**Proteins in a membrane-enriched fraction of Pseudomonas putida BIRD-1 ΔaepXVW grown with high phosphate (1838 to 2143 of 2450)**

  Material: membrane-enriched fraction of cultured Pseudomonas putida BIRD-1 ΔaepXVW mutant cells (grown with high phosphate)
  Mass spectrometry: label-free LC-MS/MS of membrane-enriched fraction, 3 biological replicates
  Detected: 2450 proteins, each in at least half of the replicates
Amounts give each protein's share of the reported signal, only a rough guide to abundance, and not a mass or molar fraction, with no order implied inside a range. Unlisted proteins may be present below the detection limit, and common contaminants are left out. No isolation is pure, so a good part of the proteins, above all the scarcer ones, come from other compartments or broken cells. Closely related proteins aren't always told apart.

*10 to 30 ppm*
  aroK
  ccoN
  coaD
  cobC
  cobQ
  csuD
  dadA
  dppF
  flgK
  gcvP
  glcC
  glgA
  glyA
  gmhA
  hemO
  hisZ
  holA
  leuD
  lpxK
  moaE
  mraY
  mtgA
  osmC
  pcaI
  pdxJ
  phhA
  pnrB
  PPUBIRD1_0028 Cobalamin synthesis protein
  PPUBIRD1_0082 FAD-dependent pyridine nucleotide-disulfide oxidoreductase
  PPUBIRD1_0232 Hypothetical protein, conserved
  PPUBIRD1_0250 Polar amino acid ABC transporter inner membrane subunit
  PPUBIRD1_0308 Amino acid ABC transporter, periplasmic amino acid-binding protein
  PPUBIRD1_0312 Hypothetical protein, conserved
  PPUBIRD1_0351 Low specificity L-threonine aldolase
  PPUBIRD1_0370 Diguanylate cyclase/phosphodiesterase with PAS/PAC and GAF sensor(s)
  PPUBIRD1_0379 Lipopolysaccharide kinase
  PPUBIRD1_0397 ModE family transcriptional regulator
  PPUBIRD1_0447 PAS/PAC sensor signal transduction histidine kinase
  PPUBIRD1_0552 Methyltransferase type 12
  PPUBIRD1_0627 Hypothetical protein, conserved
  PPUBIRD1_0637 Hypothetical protein, conserved
  PPUBIRD1_0645 LysR family transcriptional regulator
  PPUBIRD1_0675 Hypothetical protein, conserved
  PPUBIRD1_0712 Diguanylate cyclase/phosphodiesterase with PAS/PAC and GAF sensor(s)
  PPUBIRD1_0840 PTS system, fructose subfamily, IIC subunit
  PPUBIRD1_0874 Phosphonates import ATP-binding protein phnC
  PPUBIRD1_0901 Ribosomal RNA large subunit methyltransferase N
  PPUBIRD1_0942 YceI family protein
  PPUBIRD1_1000 Zinc/iron permease
  PPUBIRD1_1012 Hypothetical protein, conserved
  PPUBIRD1_1027 Ribosomal RNA large subunit methyltransferase F
  PPUBIRD1_1174 OmpA/MotB domain protein
  PPUBIRD1_1216 NAD-dependent epimerase/dehydratase
  PPUBIRD1_1319 Hypothetical protein, conserved
  PPUBIRD1_1346 Alpha/beta fold family hydrolase
  PPUBIRD1_1364 MscS mechanosensitive ion channel
  PPUBIRD1_1407 Hypothetical protein, conserved
  PPUBIRD1_1480 Hypothetical protein
  PPUBIRD1_1696 LysR family transcriptional regulator
  PPUBIRD1_1701 Binding-protein-dependent transport systems inner membrane component
  PPUBIRD1_1719 NADH dehydrogenase subunit N
  PPUBIRD1_1880 Methyltransferase type 12
  PPUBIRD1_1884 Phosphoglycerate mutase
  PPUBIRD1_1896 Alcohol dehydrogenase
  PPUBIRD1_1946 Non-specific serine/threonine protein kinase
  PPUBIRD1_1962 Polyamine ABC transporter ATP-binding protein
  PPUBIRD1_2100 Regulatory protein GntR HTH
  PPUBIRD1_2101 Aldehyde dehydrogenase
  PPUBIRD1_2152 ABC transporter related protein
  PPUBIRD1_2268 AraC family transcriptional regulator
  PPUBIRD1_2291 Magnesium chelatase
  PPUBIRD1_2309 Response regulator receiver protein
  PPUBIRD1_2353 CBS domain-containing protein
  PPUBIRD1_2453 Iron-containing alcohol dehydrogenase
  PPUBIRD1_2464 TetR family transcriptional regulator
  PPUBIRD1_2590 Sugar transferase, putative
  PPUBIRD1_2674 Hypothetical protein, conserved
  PPUBIRD1_2696 Putative transmembrane sensor
  PPUBIRD1_2717 Hypothetical protein, conserved
  PPUBIRD1_2911 Oxidoreductase, putative
  PPUBIRD1_2913 RND efflux transporter
  PPUBIRD1_2928 LysR family transcriptional regulator
  PPUBIRD1_2968 Hypothetical protein, conserved
  PPUBIRD1_2988 Hypothetical protein, conserved
  PPUBIRD1_3136 GntR family transcriptional regulator
  PPUBIRD1_3159 ATPase-like protein
  PPUBIRD1_3222 Monosaccharide-transporting ATPase
  PPUBIRD1_3339 Integral membrane sensor signal transduction histidine kinase
  PPUBIRD1_3353 GntR family transcriptional regulator
  PPUBIRD1_3399 C4-dicarboxylate transporter DctA
  PPUBIRD1_3427 Putative monovalent cation/H+ antiporter subunit E
  PPUBIRD1_3440 AraC family transcriptional regulator
  PPUBIRD1_3549 Deoxyguanosinetriphosphate triphosphohydrolase-like protein
  PPUBIRD1_3667 Hypothetical protein, conserved
  PPUBIRD1_3693 Secretion protein HlyD family protein
  PPUBIRD1_3706 4-amino-4-deoxychorismate lyase
  PPUBIRD1_3725 Biopolymer transport protein ExbD/TolR
  PPUBIRD1_3751 LysR family transcriptional regulator
  PPUBIRD1_3764 Hypothetical protein, conserved
  PPUBIRD1_3792 Benzoate transporter
  PPUBIRD1_3793 Methyl-accepting chemotaxis sensory transducer
  PPUBIRD1_3824 Beta-ketoacyl synthase-like protein
  PPUBIRD1_3868 Short chain dehydrogenase
  PPUBIRD1_3974 Hypothetical protein, conserved
  PPUBIRD1_4028 Na+/H+ antiporter
  PPUBIRD1_4059 Putative lipoprotein
  PPUBIRD1_4070 CheW protein
  PPUBIRD1_4083 YaeQ family protein
  PPUBIRD1_4165 AraC family transcriptional regulator
  PPUBIRD1_4207 AmpG-related permease
  PPUBIRD1_4249 Helix-turn-helix domain-containing protein
  PPUBIRD1_4388 Transport system permease protein
  PPUBIRD1_4435 Cyclase/dehydrase
  PPUBIRD1_4495 Putative lipoprotein
  PPUBIRD1_4504 Putative type IV secretion system protein IcmE/DotG
  PPUBIRD1_4506 Putative type IV secretion system protein IcmL/DotI
  PPUBIRD1_4517 GCN5-related N-acetyltransferase
  PPUBIRD1_4595 3-methyladenine DNA glycosylase
  PPUBIRD1_4630 Branched-chain amino acid ABC transporter, permease protein, putative
  PPUBIRD1_4642 DNA-binding transcriptional activator OsmE
  PPUBIRD1_4658 Azurin
  PPUBIRD1_4684 N-acetylmuramoyl-L-alanine amidase
  PPUBIRD1_4690 Putative ribosome biogenesis GTPase rsgA
  PPUBIRD1_4724 LmbE family protein
  PPUBIRD1_4725 Mig-14 family protein
  PPUBIRD1_4745 Putative lipoprotein
  PPUBIRD1_4776 Protein pilJ
  PPUBIRD1_4818 Imidazolonepropionase
  PPUBIRD1_4851 Transcriptional regulator BetI
  PPUBIRD1_4856 Potassium efflux system kefA
  PPUBIRD1_4858 Thioredoxin
  PPUBIRD1_4883 Alanine racemase domain protein
  PPUBIRD1_4942 SdiA-regulated domain protein
  PPUBIRD1_4988 Glycine cleavage system H protein 2
  PPUBIRD1_4993 Hypothetical protein, conserved
  PPUBIRD1_4999 5-formyltetrahydrofolate cyclo-ligase
  PPUBIRD1_5009 3-octaprenyl-4-hydroxybenzoate carboxy-lyase
  PPUBIRD1_5033 Mg chelatase, subunit ChlI
  PPUBIRD1_5046 Amidohydrolase 3
  PPUBIRD1_5051 FAD dependent oxidoreductase
  prfA
  pstA
  rph
  rsmB
  trpF
  ung Uracil-DNA glycosylase
  waaG

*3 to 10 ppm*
  alr
  apaH
  arsH
  bkdR
  cca
  ccoO_2
  cobD
  cobM
  cysT
  cysW
  dipZ
  fklB_2
  grpE
  holB
  hslR
  htrB
  ispH
  mnmC_2
  modC
  mucA
  nadA
  phoQ
  PPUBIRD1_0029 Hypothetical protein, conserved
  PPUBIRD1_0030 Cobalamin synthesis protein
  PPUBIRD1_0088 D,D-heptose 1,7-bisphosphate phosphatase
  PPUBIRD1_0114 Hypothetical protein, conserved
  PPUBIRD1_0141 ABC transporter, permease protein
  PPUBIRD1_0156 Endonuclease/exonuclease/phosphatase
  PPUBIRD1_0167 Nucleoside recognition domain-containing protein
  PPUBIRD1_0200 Hypothetical protein, conserved
  PPUBIRD1_0228 Band 7 protein
  PPUBIRD1_0307 Polar amino acid ABC transporter, inner membrane subunit
  PPUBIRD1_0330 Hypothetical protein, conserved
  PPUBIRD1_0362 Phospholipid/glycerol acyltransferase
  PPUBIRD1_0402 Biotin biosynthesis protein BioC
  PPUBIRD1_0635 MerR family transcriptional regulator
  PPUBIRD1_0656 Peptidylprolyl isomerase, FKBP-type
  PPUBIRD1_0741 Anti-FecI sigma factor, FecR
  PPUBIRD1_0758 RND efflux system, outer membrane lipoprotein, NodT family
  PPUBIRD1_0805 Hypothetical protein, conserved
  PPUBIRD1_0813 LuxR family transcriptional regulator
  PPUBIRD1_0938 Integral membrane sensor signal transduction histidine kinase
  PPUBIRD1_0943 Phosphatidylserine/phosphatidylglycerophosphate/ cardiolipin synthase-like protein
  PPUBIRD1_0966 Superoxide dismutase
  PPUBIRD1_0969 NAD-dependent epimerase/dehydratase
  PPUBIRD1_1142 Endonuclease III
  PPUBIRD1_1158 GntR family transcriptional regulator
  PPUBIRD1_1309 D-isomer specific 2-hydroxyacid dehydrogenase, NAD-binding protein
  PPUBIRD1_1338 Putative ribonuclease BN
  PPUBIRD1_1344 RNA polymerase ECF-subfamily sigma factor
  PPUBIRD1_1356 Hypothetical protein, conserved
  PPUBIRD1_1398 Intracellular septation protein A
  PPUBIRD1_1417 Polar amino acid ABC transporter inner membrane subunit
  PPUBIRD1_1467 Flagellar hook-associated 2 domain-containing protein
  PPUBIRD1_1471 Glucose-1-phosphate cytidylyltransferase
  PPUBIRD1_1475 Putative sugar kinase
  PPUBIRD1_1478 Hypothetical protein, conserved
  PPUBIRD1_1479 Methyltransferase FkbM
  PPUBIRD1_1482 Hypothetical protein
  PPUBIRD1_1544 AsnC family transcriptional regulator
  PPUBIRD1_1546 Hypothetical protein, conserved
  PPUBIRD1_1609 Exonuclease
  PPUBIRD1_1623 Hypothetical protein, conserved
  PPUBIRD1_1674 Dienelactone hydrolase
  PPUBIRD1_1680 Hypothetical protein, conserved
  PPUBIRD1_1706 Hypothetical protein, conserved
  PPUBIRD1_1740 Hypothetical protein, conserved
  PPUBIRD1_1834 TetR family transcriptional regulator
  PPUBIRD1_1862 MarR family transcriptional regulator
  PPUBIRD1_1929 Hypothetical protein, conserved
  PPUBIRD1_1969 LysR family transcriptional regulator
  PPUBIRD1_1970 Hypothetical protein, conserved
  PPUBIRD1_1973 Thioesterase
  PPUBIRD1_2009 Helix-turn-helix domain-containing protein
  PPUBIRD1_2065 GGDEF domain-containing protein
  PPUBIRD1_2098 Hypothetical protein, conserved
  PPUBIRD1_2227 LysR family transcriptional regulator
  PPUBIRD1_2296 Endoribonuclease L-PSP
  PPUBIRD1_2323 ABC transporter related protein
  PPUBIRD1_2338 Winged helix family two component transcriptional regulator
  PPUBIRD1_2340 GGDEF domain-containing protein
  PPUBIRD1_2540 ABC transporter, periplasmic binding component-related protein
  PPUBIRD1_2546 Hypothetical protein, conserved
  PPUBIRD1_2727 GntR family transcriptional regulator
  PPUBIRD1_2789 Hypothetical protein, conserved
  PPUBIRD1_2834 UDP-2,3-diacylglucosamine hydrolase
  PPUBIRD1_2846 Putative transmembrane anti-sigma factor
  PPUBIRD1_2873 Undecaprenyl-diphosphatase
  PPUBIRD1_2892 Urease accessory protein ureD
  PPUBIRD1_2936 Hypothetical protein, conserved
  PPUBIRD1_3011 Two component LuxR family transcriptional regulator
  PPUBIRD1_3032 GCN5-related N-acetyltransferase
  PPUBIRD1_3092 Putative aminotransferase
  PPUBIRD1_3154 5-nucleotidase
  PPUBIRD1_3157 Hypothetical protein, conserved
  PPUBIRD1_3160 Metal dependent phosphohydrolase
  PPUBIRD1_3220 Ribokinase
  PPUBIRD1_3239 Serine/threonine transporter sstT
  PPUBIRD1_3266 GCN5-related N-acetyltransferase
  PPUBIRD1_3328 Spore coat U domain protein
  PPUBIRD1_3354 Hypothetical protein, conserved
  PPUBIRD1_3375 Methyl-accepting chemotaxis sensory transducer
  PPUBIRD1_3395 GAF modulated sigma54 specific transcriptional regulator, Fis family
  PPUBIRD1_3426 Putative monovalent cation/H+ antiporter subunit D
  PPUBIRD1_3436 Acetyl-CoA acetyltransferase
  PPUBIRD1_3470 Cro/CI family transcriptional regulator
  PPUBIRD1_3496 Two component heavy metal response transcriptional regulator
  PPUBIRD1_3501 Type IV pilus assembly PilZ
  PPUBIRD1_3545 Rh family protein/ammonium transporter
  PPUBIRD1_3550 Deoxyguanosinetriphosphate triphosphohydrolase-like protein
  PPUBIRD1_3587 GntR family transcriptional regulator
  PPUBIRD1_3610 LysR family transcriptional regulator
  PPUBIRD1_3626 Nuclease SbcCD, D subunit
  PPUBIRD1_3640 Hypothetical protein, conserved
  PPUBIRD1_3768 Mg2+/Co2+ transporter
  PPUBIRD1_3821 Phytanoyl-CoA dioxygenase
  PPUBIRD1_3823 8-amino-7-oxononanoate synthase
  PPUBIRD1_3877 Beta (1-6) glucans synthase, putative
  PPUBIRD1_3889 Hypothetical protein, conserved
  PPUBIRD1_3975 TRNA 2-thiocytidine biosynthesis protein ttcA
  PPUBIRD1_4002 Septum formation initiator
  PPUBIRD1_4045 TetR family transcriptional regulator
  PPUBIRD1_4136 Integral membrane sensor signal transduction histidine kinase
  PPUBIRD1_4139 Hypothetical protein, conserved
  PPUBIRD1_4153 Hypothetical protein, conserved
  PPUBIRD1_4158 Two component, sigma54 specific, Fis family transcriptional regulator
  PPUBIRD1_4162 Hypothetical protein, conserved
  PPUBIRD1_4192 Glycosyl transferase, group 1 family protein
  PPUBIRD1_4193 Hypothetical protein, conserved
  PPUBIRD1_4330 Hypothetical protein, conserved
  PPUBIRD1_4370 Hypothetical protein, conserved
  PPUBIRD1_4548 ATP-dependent helicase HrpB
  PPUBIRD1_4647 N-acylglucosamine 2-epimerase
  PPUBIRD1_4763 Hypothetical protein, conserved
  PPUBIRD1_4827 Hypothetical protein, conserved
  PPUBIRD1_4928 LysR family transcriptional regulator
  PPUBIRD1_4947 Hypothetical protein, conserved
  PPUBIRD1_4981 Acetylornithine deacetylase
  PPUBIRD1_5086 Hypothetical protein, conserved
  PPUBIRD1_5093 LysR family transcriptional regulator
  pqqB
  proP
  ptxS
  qor
  recB
  recF
  recQ
  rep
  ribE
  rimK
  rpoZ
  sbcB
  slyD
  thiD
  trmD
  ubiA
  uppS
  ureC
  ureG